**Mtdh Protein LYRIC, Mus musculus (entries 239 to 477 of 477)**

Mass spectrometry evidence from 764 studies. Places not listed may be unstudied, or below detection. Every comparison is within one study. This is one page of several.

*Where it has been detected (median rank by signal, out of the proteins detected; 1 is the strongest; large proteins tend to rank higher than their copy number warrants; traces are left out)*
colon enterocytes	no. 870 of 1500 (1 study)
lens	no. 1300 of 3200 (1 study)
sciatic nerve	no. 1800 of 6400 (5 studies, 930 to 2300)
striatum	no. 1600 of 5100 (9 studies, middle half 1200 to 1700)
hypothalamus	no. 1800 of 6300 (5 studies, 1200 to 2400)
brown adipose tissue	no. 1600 of 4700 (7 studies, 900 to 2000)
kidney medullary cells	no. 1500 of 4200 (1 study)
blastocyst	no. 1500 of 4400 (3 studies, 710 to 3700)
gastruloids	no. 1600 of 5000 (1 study)
naive CD4+ T cells	no. 1400 of 3800 (3 studies, 870 to 2300)
sublingual gland	no. 1500 of 3900 (1 study)
heart left ventricle	no. 1600 of 4600 (4 studies, 1300 to 1800)
colon (Mus musculus with Citrobacter rodentium)	no. 1600 of 4700 (1 study)
subcutaneous adipose tissue	no. 1900 of 6200 (2 studies, 1400 to 2300)
preosteoclasts	no. 1800 of 5600 (1 study)
aortic root	no. 1200 of 2400 (1 study)
cortical cultures	no. 1300 of 2700 (2 studies, 250 to 2300)
CT26 cells	no. 1100 of 2100 (1 study)
cortex	no. 1800 of 5400 (2 studies, 1800 to 1900)
colon	no. 1400 of 3400 (11 studies, middle half 1300 to 1600)
brainstem	no. 1700 of 5000 (2 studies, 1300 to 2200)
back skin	no. 1500 of 3600 (1 study)
colonic mucus	no. 970 of 1500 (1 study)
kidney	no. 1800 of 5100 (25 studies, middle half 1300 to 2000)
testis	no. 2000 of 5900 (7 studies, 850 to 4000)
prostate	no. 1400 of 3100 (2 studies)
heart	no. 1700 of 4400 (23 studies, middle half 1400 to 1900)
pancreatic epithelial cells	no. 1900 of 5400 (1 study)
3T3-L1 adipocytes	no. 1400 of 3000 (1 study)
bone marrow neutrophils	no. 1700 of 4000 (3 studies, 1100 to 1700)
N9 microglia	no. 2200 of 6300 (1 study)
hippocampus	no. 1800 of 4400 (38 studies, middle half 1400 to 2200)
cecal submucosal edema	no. 1200 of 2100 (1 study)
embryo	no. 2000 of 5400 (2 studies, 1500 to 2600)
cardiomyocytes	no. 2100 of 5800 (2 studies, 1600 to 2700)
gastrocnemius muscle	no. 1600 of 3400 (5 studies, 990 to 2200)
olfactory bulb	no. 2000 of 5200 (2 studies, 1100 to 2900)
forepaw	no. 1700 of 3500 (1 study)
tail tendon	no. 1400 of 2300 (1 study)
frontal cortex	no. 2100 of 5400 (2 studies, 1500 to 2700)
skin	no. 1500 of 2700 (3 studies, 1300 to 1800)
cortico-hippocampal neurons	no. 1800 of 3800 (1 study)
oocytes	no. 1800 of 3700 (3 studies, 1300 to 3700)
spinal cord	no. 1700 of 3400 (4 studies, 1300 to 2300)
nucleus accumbens	no. 1300 of 1900 (1 study)
synovial fluid cells	no. 1700 of 3100 (1 study)
lung neutrophils	no. 1900 of 4000 (2 studies, 1800 to 2100)
Pfa1 embryonic fibroblasts	no. 1300 of 1900 (1 study)
reprogrammed hepatocytes	no. 1900 of 3800 (1 study)
activated T cells	no. 1500 of 2300 (1 study)
calvaria	no. 2100 of 4600 (1 study)
spermatocytes	no. 2600 of 7000 (1 study)
Purkinje cells	no. 1600 of 2600 (1 study)
corpus callosum	no. 2300 of 5100 (2 studies, 2100 to 2600)
neocortex	no. 2300 of 5100 (1 study)
cortical cultures (Mus musculus with Human alphaherpesvirus 1)	no. 2100 of 4100 (1 study)
spermatogonia	no. 2600 of 5900 (2 studies, 1500 to 3600)
quadriceps muscle	no. 1900 of 3100 (3 studies, 750 to 2300)
midbrain	no. 2500 of 5100 (1 study)
mini-oocytes	no. 2700 of 6000 (1 study)
full-grown oocytes	no. 2000 of 3200 (2 studies, 1300 to 2700)
retinal progenitor cells	no. 2400 of 4700 (1 study)
ventral tegmental area	no. 2100 of 3200 (1 study)
jejunum	no. 2800 of 5400 (3 studies, 1600 to 3200)
round spermatids	no. 3200 of 6100 (2 studies, 2100 to 4200)
sperm	no. 2800 of 4600 (2 studies, 2300 to 3300)
hippocampal graft (Homo sapiens with Mus musculus)	no. 4200 of 7600 (1 study)
iKras PDAC cells	no. 3500 of 5100 (1 study)
blood myeloid cells	no. 4100 of 6000 (1 study)

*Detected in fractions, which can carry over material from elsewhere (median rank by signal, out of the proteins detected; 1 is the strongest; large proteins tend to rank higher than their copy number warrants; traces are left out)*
bone marrow, membranes	no. 350 of 8500 (1 study)
pluripotent stem cells, chromatin	no. 290 of 5600 (1 study)
bone marrow-derived dendritic cells, phagosomes	no. 270 of 2300 (1 study)
GT1-7 cells, light organelle pellet	no. 370 of 3500 (1 study)
liver, nuclear extract	no. 520 of 6500 (1 study)
E0771 LM2 cells, plasma membrane	no. 400 of 3300 (1 study)
lung, integral membranes	no. 320 of 2200 (1 study)
primary hepatocytes, insoluble fraction	no. 330 of 2200 (1 study)
GT1-7 cells, mitochondria	no. 440 of 3400 (1 study)
embryonic stem cells, nucleus	no. 650 of 6700 (1 study)
brain, pericentric heterochromatin	no. 440 of 2800 (1 study)
embryonic stem cells, mitotic chromosomes	no. 470 of 3100 (1 study)
splenic dendritic cells, intracellular compartment	no. 320 of 1500 (1 study)
spleen, integral membranes	no. 410 of 2200 (1 study)
iKras PDAC cells, OOPS organic phase	no. 450 of 2600 (1 study)
C2C12 cells, cytoplasm	no. 750 of 6900 (1 study)
hepatic stellate cells, membranes	no. 570 of 3900 (1 study)
urinary bladder, integral membranes	no. 400 of 1800 (1 study)
liver, mitochondria	no. 450 of 2200 (2 studies, 250 to 650)
forebrain, integral membranes	no. 430 of 1900 (1 study)
MH-S cells, extracellular vesicles	no. 670 of 4300 (1 study)
cerebral cortex, synaptosomes	no. 840 of 6400 (2 studies, 320 to 1400)
kidney, nuclear extract	no. 910 of 7200 (1 study)
brain, synaptic vesicles	no. 610 of 3100 (1 study)
spinal cord, insoluble fraction	no. 690 of 3800 (1 study)
embryonic stem cells, chromatin	no. 730 of 4200 (3 studies, 370 to 2200)
liver, cytoplasm	no. 910 of 6600 (1 study)
iKras PDAC cells, RNA-bound proteins (OOPS interface)	no. 540 of 2200 (1 study)
brain, membranes	no. 740 of 3900 (3 studies, 570 to 980)
hippocampus, synaptosomes	no. 650 of 3100 (5 studies, 380 to 1200)
induced regulatory T cells, cell surface	no. 570 of 2400 (1 study)
brain microvessels, microvascular fragments	no. 1100 of 9100 (1 study)
brown adipose tissue, mitochondria	no. 840 of 4300 (1 study)
retina photoreceptor segments, photoreceptor segments	no. 710 of 3000 (1 study)
brown adipocytes, mitochondria	no. 730 of 3200 (1 study)
intestinal organoids, mitochondria	no. 680 of 2700 (1 study)
primary hepatocytes, culture medium	no. 700 of 2900 (1 study)
gonadal white adipocytes, culture medium	no. 1100 of 6900 (1 study)
neocortex, 80S ribosomes	no. 640 of 2200 (1 study)
small intestinal epithelial cells, membranes	no. 1100 of 6400 (1 study)
striatum, synaptosomes	no. 1200 of 7800 (1 study)
inferior colliculus, synaptosome-enriched P2 fraction	no. 940 of 4700 (1 study)
RAW264.7 cells, phagosomes	no. 730 of 2800 (1 study)
hippocampus, P2 membrane fraction	no. 750 of 2900 (1 study)
lung, nuclear extract	no. 1200 of 7400 (1 study)
retina outer nuclear layer, outer nuclear layer	no. 880 of 3200 (1 study)
heart left ventricle, soluble fraction	no. 960 of 3800 (1 study)
heart, membranes	no. 1200 of 4900 (1 study)
cerebral cortex, synaptoneurosomes	no. 1600 of 8600 (1 study)
gastrocnemius muscle, soluble fraction	no. 1100 of 4300 (1 study)
C2C12 cells, nucleus	no. 1500 of 5800 (1 study)
cerebral cortex, cytosol	no. 2100 of 8200 (1 study)

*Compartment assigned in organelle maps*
endoplasmic reticulum and golgi apparatus	E14TG2a cells
nucleus	RAW264.7 cells
endoplasmic reticulum	cortical neurons

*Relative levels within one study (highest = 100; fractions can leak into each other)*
liver 100, kidney 65, brain 53
tendon 100, skeletal muscle 47, muscle-tendon junction 36
liver 100, lung 88, kidney 83, stomach 70, down to heart 30
fractions of neural stem cells: nucleus 100, whole 49, cytosol 10
fractions of 4T1 cells: 2800 g pellet 100, motile vesicles 89, large extracellular vesicles 57, blebbisomes 42, down to small extracellular vesicles 10

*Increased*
activated vs naive, in primary B cells from mouse lymph nodes: 1.5× (n=3)
anti-CD40 + IL-4 (40 h) vs naive, in B cells purified from lymph nodes of adult C57BL/6 mice: 2.1× (n=3)
anti-IgM (40 h) vs naive, in B cells purified from lymph nodes of adult C57BL/6 mice: 1.5× (n=3)
anti-IgM + anti-CD40 (40 h) vs naive, in B cells purified from lymph nodes of adult C57BL/6 mice: 1.6× (n=3)
anti-IgM + anti-CD40 + IL-4 (40 h) vs naive, in B cells purified from lymph nodes of adult C57BL/6 mice: 2.3× (n=3)
anti-IgM + IL-4 (40 h) vs naive, in B cells purified from lymph nodes of adult C57BL/6 mice: 2.5× (n=3)
blastocyst vs full-grown oocyte, in blastocysts from C57BL/6J female x PWK/PhJ male mice, cultured in vitro from 8-cell embryos vs full-grown oocytes of C57BL/6J female mice: 1.8× (n=2)
PGN4.9 nanoadjuvant vs no nanoadjuvant, in IL-4-polarised macrophages, in bone marrow-derived macrophages from C57BL/6 mice differentiated in culture with M-CSF: 3.1× (n=3)
DSS colitis day 10 vs healthy, in decellularized extracellular matrix of colon from mice: 9.1× (n=5)
wild-type C. rodentium-attached cells (6 dpi) vs uninfected, in EpCAM+ colonic epithelial cells sorted from distal colon of C57BL/6 mice: 1.9× (n=3)
CRM12 C. rodentium-attached cells (6 dpi) vs uninfected, in EpCAM+ colonic epithelial cells sorted from distal colon of C57BL/6 mice: 2× (n=3)
CYLD-deficient vs wild-type, day 3 of reprogramming, in mouse embryonic fibroblasts and early iPSC colonies during reprogramming with Yamanaka factors: 1.6× (n=3)
8 weeks high-fat diet vs 8 weeks regular chow, in epididymal visceral white adipose tissue of mice: 2× (n=5)
4 weeks high-fat diet then 4 weeks chow vs 8 weeks regular chow, in epididymal visceral white adipose tissue of mice: 1.8× (n=5)
wild-type Citrobacter rodentium infection vs uninfected, in intestinal epithelial cells isolated from the colon of mice: 1.5× (n=2)
DEN-induced tumor vs saline-treated liver, in mitochondria isolated from liver of adult C3H/HeJ mice: 2.9× (n=8)
DEN-induced tumor vs nontumor tissue of DEN-treated mice, in mitochondria isolated from liver of adult C3H/HeJ mice: 2.5× (n=9)
high-fat diet vs normal chow diet, in liver of adult male C57BL/6J mice: 1.6× (n=2)
osmotic stress (sucrose 450 mosm/L, 24 h) vs control medium, both Bpgm knockdown, in mouse embryonic fibroblast (MEF) cells: 1.7× (n=5)
valinomycin with oleic acid vs valinomycin alone, in mouse NIH-3T3 fibroblasts: 1.5× (n=3)
postnatal day 5 vs day 2, in oocytes isolated from mouse ovaries: 1.6× (n=6)
round spermatids vs late diplotene spermatocytes, in sorted male germ cells from mouse testis: 3.7× (n=3)
glutamatergic neuron-specific Fbxo7 knockout vs wild type, in synaptic membrane fraction from striatum of mice: 1.6× (n=3)

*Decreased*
high-fat diet vs regular chow diet, 6 months, in aorta of Ldlr-deficient mice: 2.6× (n=4)
TLR9 ligand added vs none, in wild-type B cells stimulated with anti-IgM and anti-CD40, in splenic CD23+ B cells from mice, purified and stimulated in vitro: 1.4× (n=4)
TLR9 ligand added vs none, in Rock1 knockout B cells stimulated with anti-IgM and anti-CD40, in splenic CD23+ B cells from mice, purified and stimulated in vitro: 1.4× (n=4)
quizartinib (24 h) vs untreated, in mouse Ba/F3 cells expressing FLT3-ITD with the insertion in the juxtamembrane domain: 1.6× (n=4)
MTDH knockout vs wild type, in CD8+ T cells sorted from mice (tumor-infiltrating or spleen): 9.8× (n=3)
day 3 vs day 0 of reprogramming, CYLD-deficient, in mouse embryonic fibroblasts and early iPSC colonies during reprogramming with Yamanaka factors: 1.7× (n=3)
transfected Kdo2-lipid A (1 ng/mL, 24 h) vs untreated, in immortalized bone-marrow-derived macrophages from mice: 3.5× (n=3)
Pam3CSK4 priming then transfected Kdo2-lipid A vs untreated, in immortalized bone-marrow-derived macrophages from mice: 4.7× (n=3)
Pam3CSK4 priming then transfected lipid IVa vs untreated, in immortalized bone-marrow-derived macrophages from mice: 3× (n=3)
ischemia-reperfusion injury vs sham, both on methionine-deprived diet, in kidney of male mice: 1.8× (n=3)
postnatal day 1 vs embryonic day 15.5, wild type, in whole lenses of postnatal day 1 C57BL/6J mice vs whole lenses of embryonic day 15.5 C57BL/6J mice: 1.5× (n=3)
tirapazamine-resistant subline (kept in 5 µM tirapazamine) vs parental line, in mouse MH22a hepatoma cells: 1.4× (n=3)
24 h 2D culture of primary hepatocytes vs whole liver, in primary hepatocytes isolated from liver of adult male C57BL/6NTac mice and 2D-cultured vs liver of adult male C57BL/6NTac mice: 2.4× (n=8)

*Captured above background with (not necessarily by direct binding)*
astrocyte TurboID pull-down vs tdTomato control pull-down, both PBS-injected, in streptavidin pull-downs of biotinylated proteins from cortex of adult mice with astrocyte-specific AAV expression: 5.4× (n=3)
astrocyte TurboID pull-down vs tdTomato control pull-down, both LPS-injected, in streptavidin pull-downs of biotinylated proteins from cortex of adult mice with astrocyte-specific AAV expression: 10× (n=3)
FZD4-BioID pull-down vs GFP-BioID pull-down, in streptavidin pull-downs of V5-FZD4-BioID from mouse bEnd.3 brain endothelial cells vs streptavidin pull-downs of GFP-BioID from mouse bEnd.3 brain endothelial cells: 4× (n=2)
anti-RBM5 rabbit antibody pull-down vs no-antibody control, wild type, in brain tissue of wild-type and R6/2 Huntington's disease model mice, co-immunoprecipitation: 4.8× (n=4)
anti-RBM5 mouse antibody pull-down vs no-antibody control, R6/2 model, in brain tissue of wild-type and R6/2 Huntington's disease model mice, co-immunoprecipitation: 3.9× (n=4)
TurboID-expressing cells vs untransduced cells, both with biotin and PBS, in streptavidin pull-downs of biotinylated proteins from BV-2 mouse microglia expressing TurboID alone vs streptavidin pull-downs of biotinylated proteins from untransduced BV-2 mouse microglia: 65× (n=3)
FLAG-Eif4a2 isoform 1 pull-down vs empty FLAG vector, in anti-FLAG pull-downs from Eif4a2-knockout mouse embryonic stem cells: 3× (n=3)
EU-labelled vs no-EU control, 0 h of NANOG degradation, in EU-RNA click-chemistry pull-downs from mouse embryonic stem cells: 3.6× (n=3)
EU-labelled vs no-EU control, 2 h of NANOG degradation, in EU-RNA click-chemistry pull-downs from mouse embryonic stem cells: quantified only in EU 2 h (n=3)
HA ribosome pull-down vs control without HA, after transverse aortic constriction, in TRAP eluates from hearts of RiboTag mice: 2.6× (n=4)
hydroxylamine-treated vs no-hydroxylamine control, untreated cells, in acyl-biotin exchange pull-downs from immortalized mouse bone marrow-derived macrophages: 93× (n=3)
hydroxylamine-treated vs no-hydroxylamine control, LPS-stimulated cells, in acyl-biotin exchange pull-downs from immortalized mouse bone marrow-derived macrophages: 100× (n=3)
anti-ARGLU1 pull-down vs IgG, both vehicle-treated, in RIME antibody pull-downs from mouse Neuro-2a cells: 44× (n=2)
Biotin-pd7SK pull-down vs scrambled Biotin-scr control, in streptavidin pull-downs with biotinylated RNA oligonucleotides from lysate of mouse NSC-34 cells: 2.6× (n=3)
anti-α1 IP vs anti-Gria2/3 control IP, in immunoprecipitates from mouse olfactory bulb extract: 2.7× (n=4)
poly(A:U) vs poly(U), in nucleic acid affinity pull-downs from lysates of mouse RAW 264.7 macrophages: 3.8× (n=4)

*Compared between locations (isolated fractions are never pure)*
MoVes vs small EVs, in extracellular vesicles from mouse 4T1 breast cancer cells: 10× higher (n=3)
isolated brain endothelial cells vs full brain tissue, in Mus musculus: 2× higher (n=4)
distal vs proximal colon epithelium, in Mus musculus: 1.7× lower (n=4)
dorsal spinal cord vs dorsal root ganglia, in Mus musculus: 1.5× lower (n=6)
kidney vs liver, ZT4, in Mus musculus nuclear extract: 2× lower (n=3)
kidney vs liver, ZT10, in Mus musculus nuclear extract: 2.5× lower (n=3)
liver vs brain, in Mus musculus: 1.9× higher (n=2)
liver vs brain, in Mus musculus: 1.5× higher (n=2)
lung vs liver, in Mus musculus membranes: 2.2× higher (n=3)
lung vs liver, ZT7, in Mus musculus nuclear extract: 2.7× lower (n=3)
nucleus vs whole cell input, in mouse neural stem cells: 1.8× higher (n=4)
nucleus vs cytosol, in mouse neural stem cells: 8.3× higher (n=4)
pDC vs cDC1, in Mus musculus: 2.1× higher (n=4)
pDC vs cDC2, in Mus musculus: 2.2× higher (n=4)
podocytes vs endothelial cells, in Mus musculus: 1.7× lower (n=5)
TIS vs parental cell lysate, in Mus musculus T-cell blasts: 2.9× lower (n=3)
exosomes vs parental cell lysate, in Mus musculus T-cell blasts: 3.9× lower (n=3)
TIS vs parental cell lysate, in Mus musculus T-cell blasts: 4.8× lower (n=3)
exosomes vs parental cell lysate, in Mus musculus T-cell blasts: 5× lower (n=3)
tendon vs central muscle, in soleus muscle of mice, dissected into parts: 2.4× higher (n=4)

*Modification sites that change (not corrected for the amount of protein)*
S110 phosphorylation (Q80WJ7): Ybx1 shRNA knockdown vs non-targeting shRNA, in mouse Ba/F3 pro-B cells expressing JAK2 V617F: 1.8× lower (n=4)
S110 phosphorylation (Q80WJ7): human ULK1 re-expression vs vector control, both starved in HBSS, in ULK1/ULK2 double knockout mouse embryonic fibroblasts: 3.4× higher (n=5)
S293 phosphorylation (Q80WJ7): human ULK1 re-expression vs vector control, both starved in HBSS, in ULK1/ULK2 double knockout mouse embryonic fibroblasts: 10× higher (n=5)
S297 phosphorylation (Q80WJ7): BCNU and auranofin (2 h) vs untreated, both without insulin, in 3T3-L1 adipocytes differentiated in culture from fibroblasts: 2.4× higher (n=4)
S297 phosphorylation (Q80WJ7): BCNU and auranofin (2 h) vs untreated, both stimulated with insulin, in 3T3-L1 adipocytes differentiated in culture from fibroblasts: 2× higher (n=4)
S297 phosphorylation (Q80WJ7): ruxolitinib and EPO vs EPO alone, wild-type JAK2, in mouse Ba/F3 pro-B cells expressing JAK2: 3.9× lower (n=4)
S297 phosphorylation (Q80WJ7): MEK inhibitor vs DMSO, in mouse Ba/F3 pro-B cells expressing JAK2 V617F: 2.8× lower (n=4)
S297 phosphorylation (Q80WJ7): Ybx1 shRNA knockdown vs non-targeting shRNA, in mouse Ba/F3 pro-B cells expressing JAK2 V617F: 2.3× lower (n=4)
S297 phosphorylation (Q80WJ7): TrkC D240A;D242A knock-in vs wild type, in cortex of 4-6 week-old mice: 1.4× higher (n=4)
S297 phosphorylation (Q80WJ7): 32 °C vs 37 °C, both in 350 mOsm/l medium, in quiescent primary lung fibroblasts from mice, grown to confluence in culture: 1.6× lower (n=2)
S423 phosphorylation (Q80WJ7): EPO vs untreated, wild-type JAK2, in mouse Ba/F3 pro-B cells expressing JAK2: 1.5× higher (n=4)
S423 phosphorylation (Q80WJ7): Ybx1 shRNA knockdown vs non-targeting shRNA, in mouse Ba/F3 pro-B cells expressing JAK2 V617F: 1.8× higher (n=4)
S454 phosphorylation (Q80WJ7): 32 °C vs 37 °C, both in 350 mOsm/l medium, in quiescent primary lung fibroblasts from mice, grown to confluence in culture: 1.5× higher (n=2)
S475 phosphorylation (Q80WJ7): human ULK1 re-expression vs vector control, both starved in HBSS, in ULK1/ULK2 double knockout mouse embryonic fibroblasts: 4.3× higher (n=5)
S491 phosphorylation (Q80WJ7): insulin (100 nM, 10 min) vs no insulin, in dexamethasone-treated cells, in mouse 3T3-L1 adipocytes differentiated in culture: quantified only in dex insulin (n=4)
S491 phosphorylation (Q80WJ7): HBSS starvation (1 h) vs fed DMEM, in ULK1-re-expressing cells, in ULK1/ULK2 double knockout mouse embryonic fibroblasts: 1.5× lower (n=5)
S491 phosphorylation (Q80WJ7): human ULK1 re-expression vs vector control, both starved in HBSS, in ULK1/ULK2 double knockout mouse embryonic fibroblasts: 3.7× higher (n=5)
S493 phosphorylation (Q80WJ7): human ULK1 re-expression vs vector control, both starved in HBSS, in ULK1/ULK2 double knockout mouse embryonic fibroblasts: 10× higher (n=5)
S522 phosphorylation (Q80WJ7): human ULK1 re-expression vs vector control, both starved in HBSS, in ULK1/ULK2 double knockout mouse embryonic fibroblasts: 9.1× higher (n=5)
S526 phosphorylation (Q80WJ7): human ULK1 re-expression vs vector control, both starved in HBSS, in ULK1/ULK2 double knockout mouse embryonic fibroblasts: 2.4× higher (n=5)
S565 phosphorylation (Q80WJ7): JAK2 V617F vs wild-type JAK2, both untreated, in mouse Ba/F3 pro-B cells expressing JAK2: 2.3× lower (n=4)
S565 phosphorylation (Q80WJ7): HBSS starvation (1 h) vs fed DMEM, in ULK1-re-expressing cells, in ULK1/ULK2 double knockout mouse embryonic fibroblasts: 1.7× lower (n=5)
S565 phosphorylation (Q80WJ7): 450 mOsm/l medium vs 350 mOsm/l control, both at 37 °C, in quiescent primary lung fibroblasts from mice, grown to confluence in culture: 2.2× lower (n=2)
S565 phosphorylation (Q80WJ7): day 3 vs day 1 after plating, wild-type Erk1, in mouse NIH3T3 cell clones stably expressing human Erk1: 5× lower (n=3)
S565 phosphorylation (Q80WJ7): day 3 vs day 1 after plating, Erk1 R84H, in mouse NIH3T3 cell clones stably expressing human Erk1: 6.8× lower (n=3)
S565 phosphorylation (Q80WJ7): day 3 vs day 1 after plating, Erk1 R84S, in mouse NIH3T3 cell clones stably expressing human Erk1: 6.4× lower (n=3)
S565 phosphorylation (Q80WJ7): Fgfr2 lacking exon 18 overexpression vs GFP, in mouse NMuMG mammary epithelial cells stably expressing the indicated construct: 1.7× higher (n=4)
S565 phosphorylation (Q80WJ7): Fgfr2 lacking exon 18 vs full-length Fgfr2, in mouse NMuMG mammary epithelial cells stably expressing the indicated construct: 1.6× higher (n=4)
T456 phosphorylation (Q80WJ7): dexamethasone vs untreated, both insulin-stimulated, in mouse 3T3-L1 adipocytes differentiated in culture: 4.6× higher (n=4)
T456 phosphorylation (Q80WJ7): 450 mOsm/l medium vs 350 mOsm/l control, both at 37 °C, in quiescent primary lung fibroblasts from mice, grown to confluence in culture: 1.4× lower (n=2)
T459 phosphorylation (Q80WJ7): pilocarpine-induced status epilepticus vs mock treatment, both 4 h after, diazepam given to both, in hippocampus of adult male C57BL/6N mice: 1.4× higher (n=4)
T492 phosphorylation (Q80WJ7): human ULK1 re-expression vs vector control, both starved in HBSS, in ULK1/ULK2 double knockout mouse embryonic fibroblasts: 21× higher (n=5)
T96 phosphorylation (Q80WJ7): JAK2 V617F vs wild-type JAK2, both untreated, in mouse Ba/F3 pro-B cells expressing JAK2: quantified only in WT untreated (n=4)
T96 phosphorylation (Q80WJ7): EPO vs untreated, wild-type JAK2, in mouse Ba/F3 pro-B cells expressing JAK2: 2.6× higher (n=4)
T96 phosphorylation (Q80WJ7): HBSS starvation (1 h) vs fed DMEM, in ULK1-re-expressing cells, in ULK1/ULK2 double knockout mouse embryonic fibroblasts: 1.6× lower (n=5)
T96 phosphorylation (Q80WJ7): 4OHT induction of cRAF-ErT2 (2 h) vs non-induced, both with DMSO, in Erk1-knockout, Erk2-null mouse embryonic stem cells expressing analogue-sensitive Erk2 Q103A and inducible cRAF-ErT2: 2.2× higher (n=3)
T96 phosphorylation (Q80WJ7): 1-NM-PP1 vs DMSO pretreatment, both with 4OHT induction, in Erk1-knockout, Erk2-null mouse embryonic stem cells expressing analogue-sensitive Erk2 Q103A and inducible cRAF-ErT2: 1.7× lower (n=3)
T96 phosphorylation (Q80WJ7): Fgfr2 lacking exon 18 fused to Bicc1 vs full-length Fgfr2 fused to Bicc1, in mouse NMuMG mammary epithelial cells stably expressing the indicated construct: 1.7× higher (n=3)